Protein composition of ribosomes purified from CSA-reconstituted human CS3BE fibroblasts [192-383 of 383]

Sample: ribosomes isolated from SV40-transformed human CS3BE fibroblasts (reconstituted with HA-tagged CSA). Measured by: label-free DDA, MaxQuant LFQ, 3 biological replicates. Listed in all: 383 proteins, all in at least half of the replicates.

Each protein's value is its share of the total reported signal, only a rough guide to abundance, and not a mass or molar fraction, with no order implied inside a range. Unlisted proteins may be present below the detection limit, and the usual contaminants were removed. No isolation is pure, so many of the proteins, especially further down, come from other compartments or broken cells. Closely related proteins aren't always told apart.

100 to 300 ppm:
ABCF2 (ATP-binding cassette sub-family F member 2); ACOT9 (Acyl-coenzyme A thioesterase 9, mitochondrial): annotated in: mitochondrion; AHNAK (Neuroblast differentiation-associated protein AHNAK): annotated in: nucleus; ALDOA (Fructose-bisphosphate aldolase A): annotated in: cytoplasm and myofibril; ALYREF (THO complex subunit 4): annotated in: nucleus and cytoplasm; ASPH (Aspartyl/asparaginyl beta-hydroxylase): annotated in: endoplasmic reticulum and sarcoplasmic reticulum membrane; ATP2A2 (Sarcoplasmic/endoplasmic reticulum calcium ATPase 2): annotated in: endoplasmic reticulum and sarcoplasmic reticulum membrane; BRIX1 (Ribosome biogenesis protein BRX1 homolog): annotated in: nucleus and nucleolus; CALM3/CALM2/CALM1 (Calmodulin-3): annotated in: cytoplasm and cytoskeleton; CALU (Calumenin): annotated in: endoplasmic reticulum and Golgi; CD44 (CD44 antigen): annotated in: cell membrane and cell projection; CTNND1 (Catenin delta-1): annotated in: cell junction and adherens junction; DCTN1 (Dynactin subunit 1): annotated in: cytoplasm and cytoskeleton; DDOST (Dolichyl-diphosphooligosaccharide--protein glycosyltransferase 48 kDa subunit): annotated in: endoplasmic reticulum; DDX1 (ATP-dependent RNA helicase DDX1): annotated in: nucleus and cytoplasm; DDX27 (Probable ATP-dependent RNA helicase DDX27): annotated in: nucleus and nucleolus; EIF4A1 (Eukaryotic initiation factor 4A-I): annotated in: cytoplasm and perinuclear region; ENO1 (Alpha-enolase): annotated in: cytoplasm and cell membrane; FUBP3 (Far upstream element-binding protein 3): annotated in: nucleus; G3BP2 (Ras GTPase-activating protein-binding protein 2): annotated in: cytoplasm and stress granule; GANAB (Neutral alpha-glucosidase AB): annotated in: endoplasmic reticulum and Golgi; GAPDH (Glyceraldehyde-3-phosphate dehydrogenase): annotated in: cytoplasm and cytosol; GLS (Glutaminase kidney isoform, mitochondrial): annotated in: mitochondrion and cytoplasm; GNL2 (Nucleolar GTP-binding protein 2): annotated in: nucleus and nucleolus; H4C1 (Histone H4): annotated in: nucleus and chromosome; HERC2 (E3 ubiquitin-protein ligase HERC2): annotated in: cytoplasm and cytoskeleton; HNRNPA2B1 (Heterogeneous nuclear ribonucleoproteins A2/B1): annotated in: nucleus and nucleoplasm.
HSP90AA1 (Heat shock protein HSP 90-alpha): annotated in: nucleus and cytoplasm; HSP90B1 (Endoplasmin): annotated in: endoplasmic reticulum and sarcoplasmic reticulum lumen; HSPA1B/HSPA1A (Heat shock 70 kDa protein 1B): annotated in: cytoplasm and cytoskeleton; ILF2 (Interleukin enhancer-binding factor 2): annotated in: nucleus and nucleolus; ITGB1 (Integrin beta-1): annotated in: cell membrane and cell projection; LDHA (L-lactate dehydrogenase A chain): annotated in: cytoplasm; LRPPRC (Leucine-rich PPR motif-containing protein, mitochondrial): annotated in: mitochondrion and nucleus; MAGED2 (Melanoma-associated antigen D2); MARCKS (Myristoylated alanine-rich C-kinase substrate): annotated in: cell membrane and cytoplasm; MATR3 (Matrin-3): annotated in: nucleus; MRPS25 (Small ribosomal subunit protein mS25): annotated in: mitochondrion; MRPS27 (Small ribosomal subunit protein mS27): annotated in: cytoplasm and mitochondrion; MRPS33 (Small ribosomal subunit protein mS33): annotated in: mitochondrion; MRPS5 (Small ribosomal subunit protein uS5m): annotated in: mitochondrion; MTREX (Exosome RNA helicase MTR4): annotated in: nucleus and nucleoplasm; MYH10 (Myosin-10): annotated in: cell projection and lamellipodium; MYOF (Myoferlin): annotated in: cell membrane and nucleus; NAP1L4 (Nucleosome assembly protein 1-like 4): annotated in: nucleus and cytoplasm; NOP2 (28S rRNA (cytosine(4447)-C(5))-methyltransferase): annotated in: nucleus and nucleolus; NOP58 (Nucleolar protein 58): annotated in: nucleus and nucleolus; NUP93 (Nuclear pore complex protein Nup93): annotated in: nucleus and nuclear pore complex; PARP4 (Protein mono-ADP-ribosyltransferase PARP4): annotated in: cytoplasm and nucleus; PELP1 (Proline-, glutamic acid- and leucine-rich protein 1): annotated in: nucleus and nucleolus; PGAM5 (Serine/threonine-protein phosphatase PGAM5, mitochondrial): annotated in: mitochondrion; PHGDH (D-3-phosphoglycerate dehydrogenase); PNN (Pinin): annotated in: nucleus and cell junction; PRPF8 (Pre-mRNA-processing-splicing factor 8): annotated in: nucleus.
PSMD2 (26S proteasome non-ATPase regulatory subunit 2); PYM1 (Partner of Y14 and mago): annotated in: cytoplasm and nucleus; RBM34 (RNA-binding protein 34): annotated in: nucleus and nucleolus; RBM8A (RNA-binding protein 8A): annotated in: nucleus and cytoplasm; RNF213 (E3 ubiquitin-protein ligase RNF213): annotated in: cytoplasm and cytosol; RSL1D1 (Ribosomal L1 domain-containing protein 1): annotated in: nucleus and nucleolus; SACM1L (Phosphatidylinositol-3-phosphatase SAC1): annotated in: endoplasmic reticulum and Golgi; SART3 (Spliceosome associated factor 3, U4/U6 recycling protein): annotated in: nucleus and nucleoplasm; SERPINH1 (Serpin H1): annotated in: endoplasmic reticulum; SET (Protein SET): annotated in: cytoplasm and cytosol; SF3B1 (Splicing factor 3B subunit 1): annotated in: nucleus; SF3B2 (Splicing factor 3B subunit 2): annotated in: nucleus; SND1 (Staphylococcal nuclease domain-containing protein 1): annotated in: cytoplasm and nucleus; SNRNP70 (U1 small nuclear ribonucleoprotein 70 kDa): annotated in: nucleus and nucleoplasm; SRP14 (Signal recognition particle 14 kDa protein): annotated in: cytoplasm; SRSF3 (Serine/arginine-rich splicing factor 3): annotated in: nucleus and cytoplasm; STAU2 (Double-stranded RNA-binding protein Staufen homolog 2): annotated in: cytoplasm and nucleus; STRAP (Serine-threonine kinase receptor-associated protein): annotated in: cytoplasm and nucleus; TOP1 (DNA topoisomerase 1): annotated in: nucleus and nucleolus; TOP2A (DNA topoisomerase 2-alpha): annotated in: cytoplasm and nucleus; TRMT10C (tRNA methyltransferase 10 homolog C): annotated in: mitochondrion; VAPA (Vesicle-associated membrane protein-associated protein A): annotated in: endoplasmic reticulum and cell membrane; VCP (Transitional endoplasmic reticulum ATPase): annotated in: cytoplasm and cytosol; XPO1 (Exportin-1): annotated in: cytoplasm and nucleus; YWHAB (14-3-3 protein beta/alpha): annotated in: cytoplasm and melanosome; ZC3HAV1 (Zinc finger CCCH-type antiviral protein 1): annotated in: cytoplasm and nucleus; ZFR (Zinc finger RNA-binding protein): annotated in: nucleus and cytoplasm.

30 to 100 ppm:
AGO2 (Protein argonaute-2): annotated in: cytoplasm and p-body; AKAP8L (A-kinase anchor protein 8-like): annotated in: nucleus and pml body; APMAP (Adipocyte plasma membrane-associated protein): annotated in: membrane; ASCC3 (Activating signal cointegrator 1 complex subunit 3): annotated in: nucleus and cytoplasm; ATP2B4 (Plasma membrane calcium-transporting ATPase 4): annotated in: cell membrane and cell projection; ATXN2 (Ataxin-2): annotated in: cytoplasm; BMS1 (Ribosome biogenesis protein BMS1 homolog): annotated in: nucleus and nucleolus; BOP1 (Ribosome biogenesis protein BOP1): annotated in: nucleus and nucleolus; CCT8 (T-complex protein 1 subunit theta): annotated in: cytoplasm and cytoskeleton; CTNNB1 (Catenin beta-1): annotated in: cytoplasm and nucleus; DDRGK1 (DDRGK domain-containing protein 1): annotated in: endoplasmic reticulum; DDX5 (Probable ATP-dependent RNA helicase DDX5): annotated in: nucleus and nucleolus; DDX6 (Probable ATP-dependent RNA helicase DDX6): annotated in: cytoplasm and p-body; DKC1 (H/ACA ribonucleoprotein complex subunit DKC1): annotated in: nucleus and nucleolus; DNAJB12 (DnaJ homolog subfamily B member 12): annotated in: endoplasmic reticulum and nucleus; EBNA1BP2 (Probable rRNA-processing protein EBP2): annotated in: nucleus and nucleolus; EEF1G (Elongation factor 1-gamma); EIF2S3/EIF2S3B (Eukaryotic translation initiation factor 2 subunit 3): annotated in: cytoplasm and cytosol.
EIF3A (Eukaryotic translation initiation factor 3 subunit A): annotated in: cytoplasm; EIF3E (Eukaryotic translation initiation factor 3 subunit E): annotated in: cytoplasm and nucleus; EIF3I (Eukaryotic translation initiation factor 3 subunit I): annotated in: cytoplasm; EIF3L (Eukaryotic translation initiation factor 3 subunit L): annotated in: cytoplasm; EMD (Emerin): annotated in: nucleus; EPRS1 (Bifunctional glutamate/proline--tRNA ligase): annotated in: cytoplasm and cytosol; ERH (Enhancer of rudimentary homolog): annotated in: nucleus; ERLIN1 (Erlin-1): annotated in: endoplasmic reticulum; FBL (rRNA 2'-O-methyltransferase fibrillarin): annotated in: nucleus and nucleolus; FLNB (Filamin-B): annotated in: cytoplasm and cell cortex; GEMIN6 (Gem-associated protein 6): annotated in: nucleus and nucleoplasm; GNAI2 (Guanine nucleotide-binding protein G(i) subunit alpha-2): annotated in: cytoplasm and cytoskeleton; H1-5 (Histone H1.5): annotated in: nucleus and chromosome; HDLBP (Vigilin): annotated in: cytoplasm and nucleus; HELZ (Probable helicase with zinc finger domain): annotated in: nucleus; HERC5 (E3 ISG15--protein ligase HERC5): annotated in: cytoplasm and perinuclear region; HLA-C (HLA class I histocompatibility antigen, C alpha chain): annotated in: cell membrane and endoplasmic reticulum; HNRNPF (Heterogeneous nuclear ribonucleoprotein F): annotated in: nucleus and nucleoplasm.
IPO7 (Importin-7): annotated in: cytoplasm and nucleus; ITGA6 (Integrin alpha-6): annotated in: cell membrane; KTN1 (Kinectin): annotated in: endoplasmic reticulum; LARP7 (La-related protein 7): annotated in: nucleus and nucleoplasm; LLPH (Protein LLP homolog): annotated in: nucleus and nucleolus; LOX (Protein-lysine 6-oxidase): annotated in: secreted and extracellular space; LSM14B (Protein LSM14 homolog B): annotated in: cytoplasm and cytoplasmic ribonucleoprotein granule; MAP4K4 (Mitogen-activated protein kinase kinase kinase kinase 4): annotated in: cytoplasm; MCM4 (DNA replication licensing factor MCM4): annotated in: nucleus and chromosome; NEMF (Ribosome quality control complex subunit NEMF): annotated in: cytoplasm and cytosol; NIFK (MKI67 FHA domain-interacting nucleolar phosphoprotein): annotated in: nucleus and nucleolus; NOP16 (Nucleolar protein 16): annotated in: nucleus and nucleolus; OGFR (Opioid growth factor receptor): annotated in: cytoplasm and nucleus; PDCD6 (Programmed cell death protein 6): annotated in: endoplasmic reticulum and cytoplasmic vesicle; PDIA3 (Protein disulfide-isomerase A3): annotated in: endoplasmic reticulum and melanosome; PFN1 (Profilin-1): annotated in: cytoplasm and cytoskeleton; PHB1 (Prohibitin 1): annotated in: mitochondrion and nucleus; PLEC (Plectin): annotated in: cytoplasm and cytoskeleton.
PLOD1 (Procollagen-lysine,2-oxoglutarate 5-dioxygenase 1): annotated in: rough endoplasmic reticulum membrane; PRRC2A (Protein PRRC2A): annotated in: cytoplasm and nucleus; PRRC2C (Protein PRRC2C): annotated in: cytoplasm and stress granule; PTK7 (Inactive tyrosine-protein kinase 7): annotated in: membrane and cell junction; RBM28 (RNA-binding protein 28): annotated in: nucleus and nucleolus; RBM4 (RNA-binding protein 4): annotated in: nucleus and nucleolus; RBMS1 (RNA-binding motif, single-stranded-interacting protein 1): annotated in: nucleus; RER1 (Protein RER1): annotated in: Golgi; REXO4 (RNA exonuclease 4): annotated in: nucleus and nucleolus; RPA1 (Replication protein A 70 kDa DNA-binding subunit): annotated in: nucleus and pml body; SF3B3 (Splicing factor 3B subunit 3): annotated in: nucleus; SLC7A5 (Large neutral amino acids transporter small subunit 1): annotated in: apical cell membrane and cell membrane; SNRNP200 (U5 small nuclear ribonucleoprotein 200 kDa helicase): annotated in: nucleus; SNRPF (Small nuclear ribonucleoprotein F): annotated in: cytoplasm and cytosol; SOAT1 (Sterol O-acyltransferase 1): annotated in: endoplasmic reticulum; SPATS2 (Spermatogenesis-associated serine-rich protein 2): annotated in: cytoplasm; SRP68 (Signal recognition particle subunit SRP68): annotated in: cytoplasm and nucleus; SRPRB (Signal recognition particle receptor subunit beta): annotated in: endoplasmic reticulum.
SRSF1 (Serine/arginine-rich splicing factor 1): annotated in: cytoplasm and nucleus; SRSF2 (Serine/arginine-rich splicing factor 2): annotated in: nucleus and nucleoplasm; SRSF4 (Serine/arginine-rich splicing factor 4): annotated in: nucleus; SRSF9 (Serine/arginine-rich splicing factor 9): annotated in: nucleus; TARBP2 (RISC-loading complex subunit TARBP2): annotated in: cytoplasm and perinuclear region; TARDBP (TAR DNA-binding protein 43): annotated in: nucleus and cytoplasm; TEP1 (Telomerase protein component 1): annotated in: nucleus and chromosome; TGOLN2 (Trans-Golgi network integral membrane protein 2): annotated in: cell membrane and Golgi; TMX3 (Protein disulfide-isomerase TMX3): annotated in: endoplasmic reticulum; TRIM56 (E3 ubiquitin-protein ligase TRIM56): annotated in: cytoplasm; WDR18 (WD repeat-containing protein 18): annotated in: nucleus and nucleolus; XRCC6 (X-ray repair cross-complementing protein 6): annotated in: nucleus and chromosome; YTHDC2 (3'-5' RNA helicase YTHDC2): annotated in: cytoplasm and perinuclear region; ZBTB11 (Zinc finger and BTB domain-containing protein 11): annotated in: nucleus and nucleolus; ZCCHC3 (Zinc finger CCHC domain-containing protein 3): annotated in: cytoplasm; ZNF385A (Zinc finger protein 385A): annotated in: cytoplasm and nucleus.

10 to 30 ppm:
ANXA2/ANXA2P2 (Annexin A2): annotated in: secreted and extracellular space; ATL3 (Atlastin-3): annotated in: endoplasmic reticulum; ATXN2L (Ataxin-2-like protein): annotated in: membrane and cytoplasm; CCDC9B (Coiled-coil domain-containing protein 9B); CDS2 (Phosphatidate cytidylyltransferase 2): annotated in: endoplasmic reticulum; CRNKL1 (Crooked neck-like protein 1): annotated in: nucleus; DBN1 (Drebrin): annotated in: cytoplasm and cell projection; EIF3B (Eukaryotic translation initiation factor 3 subunit B): annotated in: cytoplasm and stress granule; GIGYF2 (GRB10-interacting GYF protein 2); GPATCH4 (G patch domain-containing protein 4); LIMA1 (LIM domain and actin-binding protein 1): annotated in: cytoplasm and cell junction; METTL15 (12S rRNA N(4)-cytidine methyltransferase METTL15): annotated in: mitochondrion; MYL12A/MYL12B (Myosin regulatory light chain 12A); NKRF (NF-kappa-B-repressing factor): annotated in: nucleus and nucleolus; NME2/NME2P1 (Nucleoside diphosphate kinase B): annotated in: cytoplasm and cell projection; PCNA (Proliferating cell nuclear antigen): annotated in: nucleus; PEG10 (Retrotransposon-derived protein PEG10): annotated in: extracellular vesicle membrane and cytoplasm; SENP3 (Sentrin-specific protease 3): annotated in: nucleus and nucleolus; TPI1 (Triosephosphate isomerase): annotated in: cytoplasm; UQCRC2 (Cytochrome b-c1 complex subunit 2, mitochondrial): annotated in: mitochondrion; UTP18 (U3 small nucleolar RNA-associated protein 18 homolog): annotated in: nucleus and nucleolus; ZC3H18 (Zinc finger CCCH domain-containing protein 18): annotated in: nucleus; ZMPSTE24 (CAAX prenyl protease 1 homolog): annotated in: endoplasmic reticulum and nucleus.